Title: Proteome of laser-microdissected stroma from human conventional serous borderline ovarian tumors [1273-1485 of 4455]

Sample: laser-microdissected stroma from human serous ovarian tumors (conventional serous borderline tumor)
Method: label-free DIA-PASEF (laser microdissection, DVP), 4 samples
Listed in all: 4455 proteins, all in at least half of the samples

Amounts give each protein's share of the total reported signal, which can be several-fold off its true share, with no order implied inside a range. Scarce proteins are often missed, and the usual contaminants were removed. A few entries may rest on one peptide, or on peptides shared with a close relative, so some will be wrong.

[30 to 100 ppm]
gene,name
ADD3,Gamma-adducin
AGO1,Protein argonaute-1
AHCYL1,S-adenosylhomocysteine hydrolase-like protein 1
AHNAK2,Protein AHNAK2
AIF1,Allograft inflammatory factor 1
AIFM1,"Apoptosis-inducing factor 1, mitochondrial"
ALDH18A1,Delta-1-pyrroline-5-carboxylate synthase
ANKS1B,Ankyrin repeat and sterile alpha motif domain-containing protein 1B
AP3D1,AP-3 complex subunit delta-1
APOL4,Apolipoprotein L4
BAX,Apoptosis regulator BAX
BCL2L2,Bcl-2-like protein 2
BIN1,Myc box-dependent-interacting protein 1
BMPER,BMP-binding endothelial regulator protein
BPNT1,"3'(2'),5'-bisphosphate nucleotidase 1"
BRIX1,Ribosome biogenesis protein BRX1 homolog
BST1,ADP-ribosyl cyclase/cyclic ADP-ribose hydrolase 2
C8B,Complement component C8 beta chain
CAD,Multifunctional protein CAD
CAST,Calpastatin
CCAR1,Cell division cycle and apoptosis regulator protein 1
CDS2,Phosphatidate cytidylyltransferase 2
CDV3,Protein CDV3 homolog
CFH,Complement factor H
CHL1,Neural cell adhesion molecule L1-like protein
CLSTN1,Calsyntenin-1
CNPY3,Protein canopy homolog 3
COL7A1,Collagen alpha-1(VII) chain
CORO7,Coronin-7
CPQ,Carboxypeptidase Q
CPSF7,Cleavage and polyadenylation specificity factor subunit 7
CREBZF,CREB/ATF bZIP transcription factor
CSK,Tyrosine-protein kinase CSK
CSPG4,Chondroitin sulfate proteoglycan 4
CSRP1,Cysteine and glycine-rich protein 1
CUTA,Protein CutA
CYCS,Cytochrome c
CYRIB,CYFIP-related Rac1 interactor B
DCTN1,Dynactin subunit 1
DCTN3,Dynactin subunit 3
DCXR,L-xylulose reductase
DDRGK1,DDRGK domain-containing protein 1
DDX21,Nucleolar RNA helicase 2
DDX42,ATP-dependent RNA helicase DDX42
DDX46,Probable ATP-dependent RNA helicase DDX46
DDX6,Probable ATP-dependent RNA helicase DDX6
DEK,Protein DEK
DHRS2,"Dehydrogenase/reductase SDR family member 2, mitochondrial"
DNAJC10,DnaJ homolog subfamily C member 10
DNM3,Dynamin-3
DPM1,Dolichol-phosphate mannosyltransferase subunit 1
DUS3L,tRNA-dihydrouridine(47) synthase [NAD(P)(+)]-like
DYNC1I2,Cytoplasmic dynein 1 intermediate chain 2
EDF1,Endothelial differentiation-related factor 1
EIF2S3,Eukaryotic translation initiation factor 2 subunit 3
EIF3H,Eukaryotic translation initiation factor 3 subunit H
EIF3I,Eukaryotic translation initiation factor 3 subunit I
EIF3K,Eukaryotic translation initiation factor 3 subunit K
EIF4H,Eukaryotic translation initiation factor 4H
EMID1,EMI domain-containing protein 1
EPS15L1,Epidermal growth factor receptor substrate 15-like 1
ERH,Enhancer of rudimentary homolog
ERMP1,Endoplasmic reticulum metallopeptidase 1
ESYT1,Extended synaptotagmin-1
ETF1,Eukaryotic peptide chain release factor subunit 1
ETHE1,"Persulfide dioxygenase ETHE1, mitochondrial"
F11,Coagulation factor XI
F9,Coagulation factor IX
FAM204A,Protein FAM204A
FARSB,Phenylalanine--tRNA ligase beta subunit
FCGR2A/FCGR2C,Low affinity immunoglobulin gamma Fc region receptor II-a
FDPS,Farnesyl pyrophosphate synthase
FERMT2,Fermitin family homolog 2
FH,"Fumarate hydratase, mitochondrial"
FKBP7,Peptidyl-prolyl cis-trans isomerase FKBP7
FLOT1,Flotillin-1
FLOT2,Flotillin-2
GAA,Lysosomal alpha-glucosidase
GARS1,Glycine--tRNA ligase
GCN1,Stalled ribosome sensor GCN1
GDI1,Rab GDP dissociation inhibitor alpha
GORASP2,Golgi reassembly-stacking protein 2
GPD1L,Glycerol-3-phosphate dehydrogenase 1-like protein
GPNMB,Transmembrane glycoprotein NMB
GTF2I,General transcription factor II-I
GTPBP1,GTP-binding protein 1
GUSB,Beta-glucuronidase
HHAT,Protein-cysteine N-palmitoyltransferase HHAT
HINT1,Adenosine 5'-monophosphoramidase HINT1
HNRNPUL1,Heterogeneous nuclear ribonucleoprotein U-like protein 1
HSD17B12,Very-long-chain 3-oxoacyl-CoA reductase
HSPA4,Heat shock 70 kDa protein 4
IFI16,Gamma-interferon-inducible protein 16
IGF2R,Cation-independent mannose-6-phosphate receptor
IGFBP2,Insulin-like growth factor-binding protein 2
IGHV4-28,Immunoglobulin heavy variable 4-28
IGLV1-51,Immunoglobulin lambda variable 1-51
IGLV3-9,Immunoglobulin lambda variable 3-9
IGLV4-69,Immunoglobulin lambda variable 4-69
IGLV8-61,Immunoglobulin lambda variable 8-61
IKBIP,Inhibitor of nuclear factor kappa-B kinase-interacting protein
INTS7,Integrator complex subunit 7
IQGAP2,Ras GTPase-activating-like protein IQGAP2
ITGB6,Integrin beta-6
JCHAIN,Immunoglobulin J chain
KIF5B,Kinesin-1 heavy chain
KLC1,Kinesin light chain 1
KRAS,GTPase KRas
LCN2,Neutrophil gelatinase-associated lipocalin
LIMA1,LIM domain and actin-binding protein 1
LPP,Lipoma-preferred partner
MAGED2,Melanoma-associated antigen D2
MARCKS,Myristoylated alanine-rich C-kinase substrate
MATN2,Matrilin-2
ME2,"NAD-dependent malic enzyme, mitochondrial"
MOB1A,MOB kinase activator 1A
MTMR11,Myotubularin-related protein 11
MYH11,Myosin-11
MYO1D,Unconventional myosin-Id
MYOF,Myoferlin
NAMPT,Nicotinamide phosphoribosyltransferase
NAXE,NAD(P)H-hydrate epimerase
NCOA5,Nuclear receptor coactivator 5
NCSTN,Nicastrin
NDUFA9,"NADH dehydrogenase [ubiquinone] 1 alpha subcomplex subunit 9, mitochondrial"
NDUFS3,"NADH dehydrogenase [ubiquinone] iron-sulfur protein 3, mitochondrial"
NECAP2,Adaptin ear-binding coat-associated protein 2
NECTIN2,Nectin-2
NME2,Nucleoside diphosphate kinase B
NSFL1C,NSFL1 cofactor p47
NUDT21,Cleavage and polyadenylation specificity factor subunit 5
OAT,"Ornithine aminotransferase, mitochondrial"
OCIAD1,OCIA domain-containing protein 1
P3H3,Prolyl 3-hydroxylase 3
P4HA2,Prolyl 4-hydroxylase subunit alpha-2
PABPC4,Polyadenylate-binding protein 4
PACS1,Phosphofurin acidic cluster sorting protein 1
PAICS,Bifunctional phosphoribosylaminoimidazole carboxylase/phosphoribosylaminoimidazole succinocarboxamide synthetase
PARVA,Alpha-parvin
PDIA5,Protein disulfide-isomerase A5
PDLIM5,PDZ and LIM domain protein 5
PDXP,Chronophin
PGLYRP2,N-acetylmuramoyl-L-alanine amidase
PHYKPL,5-phosphohydroxy-L-lysine phospho-lyase
PIN1,Peptidyl-prolyl cis-trans isomerase NIMA-interacting 1
PON1,Serum paraoxonase/arylesterase 1
PON3,Serum paraoxonase/lactonase 3
POR,NADPH--cytochrome P450 reductase
PPME1,Protein phosphatase methylesterase 1
PREB,Guanine nucleotide-exchange factor SEC12
PRPF40A,Pre-mRNA-processing factor 40 homolog A
PSMA6,Proteasome subunit alpha type-6
PSMD1,26S proteasome non-ATPase regulatory subunit 1
PTGES3,Prostaglandin E synthase 3
PURA,Transcriptional activator protein Pur-alpha
PXDN,Peroxidasin homolog
PYCARD,Apoptosis-associated speck-like protein containing a CARD
RAB1B,Ras-related protein Rab-1B
RAB2A,Ras-related protein Rab-2A
RALB,Ras-related protein Ral-B
RDX,Radixin
RECQL,ATP-dependent DNA helicase Q1
REEP6,Receptor expression-enhancing protein 6
REV1,DNA repair protein REV1
RO60,RNA-binding protein RO60
RPEL1/RPE,Ribulose-phosphate 3-epimerase-like protein 1
RPL29,Large ribosomal subunit protein eL29
RPS12,Small ribosomal subunit protein eS12
RRAS,Ras-related protein R-Ras
RTN3,Reticulon-3
RTN4,Reticulon-4
SAP18,Histone deacetylase complex subunit SAP18
SCCPDH,Saccharopine dehydrogenase-like oxidoreductase
SCN1A,Sodium channel protein type 1 subunit alpha
SCRN1,Secernin-1
SEC23IP,SEC23-interacting protein
SEC24C,Protein transport protein Sec24C
SELENBP1,Methanethiol oxidase
SELENOF,Selenoprotein F
SERPINA5,Plasma serine protease inhibitor
SH3PXD2B,SH3 and PX domain-containing protein 2B
SKP1,S-phase kinase-associated protein 1
SLC35E2B/SLC35E2A,Solute carrier family 35 member E2B
SMARCC2,SWI/SNF complex subunit SMARCC2
SMC3,Structural maintenance of chromosomes protein 3
SNX12,Sorting nexin-12
SNX6,Sorting nexin-6
SRPX,Sushi repeat-containing protein SRPX
SRPX2,Sushi repeat-containing protein SRPX2
SRSF9,Serine/arginine-rich splicing factor 9
SYNE2,Nesprin-2
TBC1D2B,TBC1 domain family member 2B
TBCB,Tubulin-folding cofactor B
TCEA1,Transcription elongation factor A protein 1
THY1,Thy-1 membrane glycoprotein
TLE5,TLE family member 5
TMOD3,Tropomodulin-3
TMX3,Protein disulfide-isomerase TMX3
TNKS1BP1,182 kDa tankyrase-1-binding protein
TOMM20,Mitochondrial import receptor subunit TOM20 homolog
TSTD1,Thiosulfate:glutathione sulfurtransferase
TUBG1/TUBG2,Tubulin gamma-1 chain
U2SURP,U2 snRNP-associated SURP motif-containing protein
UBE2M,NEDD8-conjugating enzyme Ubc12
UBL5,Ubiquitin-like protein 5
UQCRC2,"Cytochrome b-c1 complex subunit 2, mitochondrial"
USP39,Ubiquitin carboxyl-terminal hydrolase 39
USP5,Ubiquitin carboxyl-terminal hydrolase 5
VPS29,Vacuolar protein sorting-associated protein 29
VWA1,von Willebrand factor A domain-containing protein 1
YARS1,"Tyrosine--tRNA ligase, cytoplasmic"
YES1,Tyrosine-protein kinase Yes
YLPM1,YLP motif-containing protein 1